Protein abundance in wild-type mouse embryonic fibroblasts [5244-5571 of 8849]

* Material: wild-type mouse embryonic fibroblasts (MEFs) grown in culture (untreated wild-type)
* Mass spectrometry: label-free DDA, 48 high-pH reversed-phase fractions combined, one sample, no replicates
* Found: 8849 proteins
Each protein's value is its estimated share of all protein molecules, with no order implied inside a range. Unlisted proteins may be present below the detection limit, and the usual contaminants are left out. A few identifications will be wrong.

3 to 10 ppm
Gene name,Protein
Abcb8,Mitochondrial potassium channel ATP-binding subunit
Acad11,Acyl-CoA dehydrogenase family member 11
Acss3,"Acyl-CoA synthetase short-chain family member 3, mitochondrial"
Actr5,Actin-related protein 5
Acvr1,Activin receptor type-1
Adck5,Uncharacterized aarF domain-containing protein kinase 5
Afg3l1,Mitochondrial inner membrane m-AAA protease component AFG3L1
Aifm2,Ferroptosis suppressor protein 1
Airim,AFG2-interacting ribosome maturation factor
Antxr1,Anthrax toxin receptor 1
Apba3,Amyloid-beta A4 precursor protein-binding family A member 3
Aptx,Aprataxin
Arfgef1,Brefeldin A-inhibited guanine nucleotide-exchange protein 1
Arhgap10,Rho GTPase-activating protein 10
Arl2bp,ADP-ribosylation factor-like protein 2-binding protein
Asf1b,Histone chaperone ASF1B
Atf2,Cyclic AMP-dependent transcription factor ATF-2
Atf3,Cyclic AMP-dependent transcription factor ATF-3
Atg101,Autophagy-related protein 101
Atg16l1,Autophagy-related protein 16-1
Atp11c,Phospholipid-transporting ATPase 11C
Atp13a3,Polyamine-transporting ATPase 13A3
Atpaf2,ATP synthase mitochondrial F1 complex assembly factor 2
B3GNT2,"N-acetyllactosaminide beta-1,3-N-acetylglucosaminyltransferase 2"
B4galnt1,"Beta-1,4 N-acetylgalactosaminyltransferase 1"
B4galt7,"Beta-1,4-galactosyltransferase 7"
Bace1,Beta-secretase 1
Bicc1,Protein bicaudal C homolog 1
Bltp3b,Bridge-like lipid transfer protein family member 3B
Bok,Bcl-2-related ovarian killer protein
Brk1,Protein BRICK1
Ca5b,"Carbonic anhydrase 5B, mitochondrial"
Cacul1,CDK2-associated and cullin domain-containing protein 1
Casp12,Caspase-12
Castor2,Cytosolic arginine sensor for mTORC1 subunit 2
Ccdc9,Coiled-coil domain-containing protein 9
Ccdc91,Coiled-coil domain-containing protein 91
Ccnt1,Cyclin-T1
Cd14,Monocyte differentiation antigen CD14
Cdk6,Cyclin-dependent kinase 6
Cdkn1b,Cyclin-dependent kinase inhibitor 1B
Cep41,Centrosomal protein of 41 kDa
Ces4a,Carboxylesterase 4A
Cfap418,Cilia- and flagella-associated protein 418
Chd1l,Chromodomain-helicase-DNA-binding protein 1-like
Chd8,Chromodomain-helicase-DNA-binding protein 8
Chkb,Choline/ethanolamine kinase
Chn1,N-chimaerin
Cinp,Cyclin-dependent kinase 2-interacting protein
Clstn1,Calsyntenin-1
Cnot4,CCR4-NOT transcription complex subunit 4
Coq8a,"Atypical kinase COQ8A, mitochondrial"
Cryl1,Lambda-crystallin homolog
Ctbs,Di-N-acetylchitobiase
Ctif,CBP80/20-dependent translation initiation factor
Custos,Protein CUSTOS
Cwf19l2,CWF19-like protein 2
Cyp1b1,Cytochrome P450 1B1
D1Pas1,Putative ATP-dependent RNA helicase Pl10
Dbr1,Lariat debranching enzyme
Dctpp1,dCTP pyrophosphatase 1
Dhtkd1,2-oxoadipate dehydrogenase complex component E1
Dhx33,ATP-dependent RNA helicase DHX33
Dhx57,Putative ATP-dependent RNA helicase DHX57
Dicer1,Endoribonuclease Dicer
Dnaaf10,Dynein axonemal assembly factor 10
Dnaaf9,Dynein axonemal assembly factor 9
Dnaja4,DnaJ homolog subfamily A member 4
Dnajb14,DnaJ homolog subfamily B member 14
Dph1,2-(3-amino-3-carboxypropyl)histidine synthase subunit 1
Dpy19l3,Protein C-mannosyl-transferase DPY19L3
Dpyd,Dihydropyrimidine dehydrogenase [NADP(+)]
Dtx3l,E3 ubiquitin-protein ligase DTX3L
Dusp1,Dual specificity protein phosphatase 1
Dusp23,Dual specificity protein phosphatase 23
Dyrk1a,Dual specificity tyrosine-phosphorylation-regulated kinase 1A
E2f3,Transcription factor E2F3
Eef2kmt,Protein-lysine N-methyltransferase EEF2KMT
Eml3,Echinoderm microtubule-associated protein-like 3
Enpep,Glutamyl aminopeptidase
Enpp2,Autotaxin
Epc2,Enhancer of polycomb homolog 2
Ephb2,Ephrin type-B receptor 2
Eri1,3'-5' exoribonuclease 1
Eya3,Protein phosphatase EYA3
Ezh2,Histone-lysine N-methyltransferase EZH2
F8a1,40-kDa huntingtin-associated protein
Fastk,Fas-activated serine/threonine kinase
Fat4,Protocadherin Fat 4
Fbn2,Fibrillin-2
Fbxo22,F-box only protein 22
Fbxo25,F-box only protein 25
Fgfr1,Fibroblast growth factor receptor 1
Flad1,FAD synthase
Fmc1,Protein FMC1 homolog
Fmnl1,Formin-like protein 1
Focad,Focadhesin
Foxp2,Forkhead box protein P2
Frmd4a,FERM domain-containing protein 4A
Frmd6,FERM domain-containing protein 6
Frs2,Fibroblast growth factor receptor substrate 2
Fsaf1,40S small subunit processome assembly factor 1
Fyn,Tyrosine-protein kinase Fyn
Fzd1,Frizzled-1
Gatb,"Glutamyl-tRNA(Gln) amidotransferase subunit B, mitochondrial"
Gins2,DNA replication complex GINS protein PSF2
Glt8d2,Glycosyltransferase 8 domain-containing protein 2
Golga4,Golgin subfamily A member 4
Gpam,"Glycerol-3-phosphate acyltransferase 1, mitochondrial"
Gpn3,GPN-loop GTPase 3
Grpel2,"GrpE protein homolog 2, mitochondrial"
Gtf2h3,General transcription factor IIH subunit 3
Gtse1,G2 and S phase-expressed protein 1
Haus7,HAUS augmin-like complex subunit 7
Hck,Tyrosine-protein kinase HCK
Hgd,"Homogentisate 1,2-dioxygenase"
Hgh1,Protein HGH1 homolog
Hmbox1,Homeobox-containing protein 1
Hmmr,Hyaluronan mediated motility receptor
Hpse,Heparanase
Hspbap1,HSPB1-associated protein 1
Ifit3,Interferon-induced protein with tetratricopeptide repeats 3
Ifrd1,Interferon-related developmental regulator 1
Ints12,Integrator complex subunit 12
Ints7,Integrator complex subunit 7
Ints8,Integrator complex subunit 8
Kat5,Histone acetyltransferase KAT5
Kdm4a,Lysine-specific demethylase 4A
Klc4,Kinesin light chain 4
Klf16,Krueppel-like factor 16
Klhdc2,Kelch domain-containing protein 2
Klhl42,Kelch-like protein 42
Kri1,Protein KRI1 homolog
Krt19,"Keratin, type I cytoskeletal 19"
Ldlrap1,Low density lipoprotein receptor adapter protein 1
Lfng,"Beta-1,3-N-acetylglucosaminyltransferase lunatic fringe"
Lims2,LIM and senescent cell antigen-like-containing domain protein 2
Lpcat2,Lysophosphatidylcholine acyltransferase 2
Ly96,Lymphocyte antigen 96
Lyn,Tyrosine-protein kinase Lyn
Lzts2,Leucine zipper putative tumor suppressor 2
Manba,Beta-mannosidase
Mapk7,Mitogen-activated protein kinase 7
Med1,Mediator of RNA polymerase II transcription subunit 1
Med16,Mediator of RNA polymerase II transcription subunit 16
Med19,Mediator of RNA polymerase II transcription subunit 19
Med9,Mediator of RNA polymerase II transcription subunit 9
Mgmt,Methylated-DNA--protein-cysteine methyltransferase
Micall2,MICAL-like protein 2
Mipep,Mitochondrial intermediate peptidase
Mmtag2,Multiple myeloma tumor-associated protein 2 homolog
Morf4l2,Mortality factor 4-like protein 2
Mpp7,MAGUK p55 subfamily member 7
Mrpl42,Large ribosomal subunit protein mL42
Mrpl52,Large ribosomal subunit protein mL52
Mrrf,"Ribosome-recycling factor, mitochondrial"
Msrb2,"Methionine-R-sulfoxide reductase B2, mitochondrial"
Mta3,Metastasis-associated protein MTA3
Mtfr1,Mitochondrial fission regulator 1
Mthfd2l,"Bifunctional methylenetetrahydrofolate dehydrogenase/cyclohydrolase 2, mitochondrial"
Mtmr3,"Phosphatidylinositol-3,5-bisphosphate 3-phosphatase MTMR3"
Mul1,Mitochondrial ubiquitin ligase activator of NFKB 1
Myo1g,Unconventional myosin-Ig
Natd1,Protein NATD1
Nbea,Neurobeachin
Nbr1,Next to BRCA1 gene 1 protein
Nck2,Cytoplasmic protein NCK2
Ncor2,Nuclear receptor corepressor 2
Ndc80,Kinetochore protein NDC80 homolog
Ndufaf6,"NADH dehydrogenase (ubiquinone) complex I, assembly factor 6"
Nf2,Merlin
Nfic,Nuclear factor 1 C-type
Nipal1,Magnesium transporter NIPA3
Nkiras2,NF-kappa-B inhibitor-interacting Ras-like protein 2
Nme7,Nucleoside diphosphate kinase homolog 7
Notch1,Neurogenic locus notch homolog protein 1
Ntaq1,Protein N-terminal glutamine amidohydrolase
Nudt14,Uridine diphosphate glucose pyrophosphatase NUDT14
Nudt16,U8 snoRNA-decapping enzyme
Oit3,Oncoprotein-induced transcript 3 protein
Olfm2,Noelin-2
Optn,Optineurin
Otud7b,OTU domain-containing protein 7B
Parg,Poly(ADP-ribose) glycohydrolase
Pbx1,Pre-B-cell leukemia transcription factor 1
Pcbp4,Poly(rC)-binding protein 4
Pcgf1,Polycomb group RING finger protein 1
Pex12,Peroxisome assembly protein 12
Pex13,Peroxisomal membrane protein PEX13
Pfkfb2,"6-phosphofructo-2-kinase/fructose-2,6-bisphosphatase 2"
Phactr4,Phosphatase and actin regulator 4
Phka2,"Phosphorylase b kinase regulatory subunit alpha, liver isoform"
Pi15,Peptidase inhibitor 15
Pid1,"PTB-containing, cubilin and LRP1-interacting protein"
Pign,GPI ethanolamine phosphate transferase 1
Pitpnm1,Membrane-associated phosphatidylinositol transfer protein 1
Pknox1,Homeobox protein PKNOX1
Pla2g12a,Group XIIA secretory phospholipase A2
Plcg2,"1-phosphatidylinositol 4,5-bisphosphate phosphodiesterase gamma-2"
Plekha3,Pleckstrin homology domain-containing family A member 3
Plekhb2,Pleckstrin homology domain-containing family B member 2
Plekhf2,Pleckstrin homology domain-containing family F member 2
Pls1,Plastin-1
Polb,DNA polymerase beta
Pold3,DNA polymerase delta subunit 3
Pomgnt2,"Protein O-linked-mannose beta-1,4-N-acetylglucosaminyltransferase 2"
Pomp,Proteasome maturation protein
Ppfia2,Liprin-alpha-2
Ppp1r13l,RelA-associated inhibitor
Ppp2r2d,Serine/threonine-protein phosphatase 2A 55 kDa regulatory subunit B delta isoform
Prkag2,5'-AMP-activated protein kinase subunit gamma-2
Prkce,Protein kinase C epsilon type
Prkg2,cGMP-dependent protein kinase 2
Prpf38b,Pre-mRNA-splicing factor 38B
Prrx2,Paired mesoderm homeobox protein 2
Ptcd2,"Pentatricopeptide repeat-containing protein 2, mitochondrial"
Ptges,Prostaglandin E synthase
Ptprd,Receptor-type tyrosine-protein phosphatase delta
Ptprm,Receptor-type tyrosine-protein phosphatase mu
Q9CYI0,Protein Njmu-R1
Rab39b,Ras-related protein Rab-39B
Ralgapb,Ral GTPase-activating protein subunit beta
Rasa2,Ras GTPase-activating protein 2
Rassf1,Ras association domain-containing protein 1
Rassf2,Ras association domain-containing protein 2
Rbm34,RNA-binding protein 34
Rchy1,RING finger and CHY zinc finger domain-containing protein 1
Recql,ATP-dependent DNA helicase Q1
Relb,Transcription factor RelB
Rflnb,Refilin-B
Rgs19,Regulator of G-protein signaling 19
Rhoq,Rho-related GTP-binding protein RhoQ
Riok2,Serine/threonine-protein kinase RIO2
Rps6kb2,Ribosomal protein S6 kinase beta-2
Rxrb,Retinoic acid receptor RXR-beta
Safb2,Scaffold attachment factor B2
Scyl3,Protein-associating with the carboxyl-terminal domain of ezrin
Selenbp1/Selenbp2,Methanethiol oxidase
Selenot,Thioredoxin reductase-like selenoprotein T
Sfswap,"Splicing factor, suppressor of white-apricot homolog"
Sgf29,SAGA-associated factor 29
Sh3bp4,SH3 domain-binding protein 4
Shisa4,Protein shisa-4
Sik2,Serine/threonine-protein kinase SIK2
Sin3b,Paired amphipathic helix protein Sin3b
Sipa1l1,Signal-induced proliferation-associated 1-like protein 1
Slc1a6,Excitatory amino acid transporter 4
Slc20a2,Sodium-dependent phosphate transporter 2
Slc30a5,Proton-coupled zinc antiporter SLC30A5
Slc38a4,Sodium-coupled neutral amino acid transporter 4
Slc38a7,Sodium-coupled neutral amino acid transporter 7
Slc39a1,Zinc transporter ZIP1
Slc39a11,Zinc transporter ZIP11
Slc66a2,Solute carrier family 66 member 2
Slc7a8,Large neutral amino acids transporter small subunit 2
Smarcd3,SWI/SNF-related matrix-associated actin-dependent regulator of chromatin subfamily D member 3
Smc6,Structural maintenance of chromosomes protein 6
Smg5,Nonsense-mediated mRNA decay factor SMG5
Smyd3,Histone-lysine N-methyltransferase SMYD3
Snca,Alpha-synuclein
Snx33,Sorting nexin-33
Sp1,Transcription factor Sp1
Sp3,Transcription factor Sp3
Sparcl1,SPARC-like protein 1
Spast,Spastin
Srfbp1,Serum response factor-binding protein 1
St7,Suppressor of tumorigenicity 7 protein
Supt20h,Transcription factor SPT20 homolog
Svbp,Small vasohibin-binding protein
Tacc2,Transforming acidic coiled-coil-containing protein 2
Taok2,Serine/threonine-protein kinase TAO2
Tapbpl,Tapasin-related protein
Tbc1d2,TBC1 domain family member 2A
Tbck,TBC domain-containing protein kinase-like protein
Tbp,TATA-box-binding protein
Tent2,Poly(A) RNA polymerase GLD2
Thada,tRNA (32-2'-O)-methyltransferase regulator THADA
Them4,Acyl-coenzyme A thioesterase THEM4
Thg1l,Probable tRNA(His) guanylyltransferase
Thnsl2,Threonine synthase-like 2
Thtpa,Thiamine-triphosphatase
Tll1,Tolloid-like protein 1
Tm2d3,TM2 domain-containing protein 3
Tmem231,Transmembrane protein 231
Tmem38b,Trimeric intracellular cation channel type B
Tmem53,Transmembrane protein 53
Tmem62,Transmembrane protein 62
Tmem68,DGAT1/2-independent enzyme synthesizing storage lipids
Tmod1,Tropomodulin-1
Tnfrsf12a,Tumor necrosis factor receptor superfamily member 12A
Tns2,Tensin-2
Tprkb,EKC/KEOPS complex subunit Tprkb
Trappc9,Trafficking protein particle complex subunit 9
Triap1,TP53-regulated inhibitor of apoptosis 1
Trmt11,tRNA (guanine(10)-N(2))-methyltransferase TRMT11
Trmt5,tRNA (guanine(37)-N(1))-methyltransferase
Tsc1,Hamartin
Tsc2,Tuberin
Tsc22d4,TSC22 domain family protein 4
Tssc4,U5 small nuclear ribonucleoprotein TSSC4
Ttc33,Tetratricopeptide repeat protein 33
Ttc39c,Tetratricopeptide repeat protein 39C
Ttc5,Tetratricopeptide repeat protein 5
Tuba1b,Tubulin alpha-1B chain
Txndc16,Thioredoxin domain-containing protein 16
Uaca,Uveal autoantigen with coiled-coil domains and ankyrin repeats
Ubr1,E3 ubiquitin-protein ligase UBR1
Ubr7,Putative E3 ubiquitin-protein ligase UBR7
Ubtd1,Ubiquitin domain-containing protein 1
Urb1,Nucleolar pre-ribosomal-associated protein 1
Uri1,Unconventional prefoldin RPB5 interactor
Usp48,Ubiquitin carboxyl-terminal hydrolase 48
Utp23,rRNA-processing protein UTP23 homolog
Virma,Protein virilizer homolog
Vps37b,Vacuolar protein sorting-associated protein 37B
Wdfy3,WD repeat and FYVE domain-containing protein 3
Wdr13,WD repeat-containing protein 13
Wdr24,GATOR2 complex protein WDR24
Wdr4,tRNA (guanine-N(7)-)-methyltransferase non-catalytic subunit WDR4
Wiz,Protein Wiz
Wwox,WW domain-containing oxidoreductase
Xrcc1,DNA repair protein XRCC1
Zbtb7a,Zinc finger and BTB domain-containing protein 7A
Zfand1,AN1-type zinc finger protein 1
Zfyve1,Zinc finger FYVE domain-containing protein 1
Znf281,Zinc finger protein 281
Znf638,Zinc finger protein 638
Znf830,Zinc finger protein 830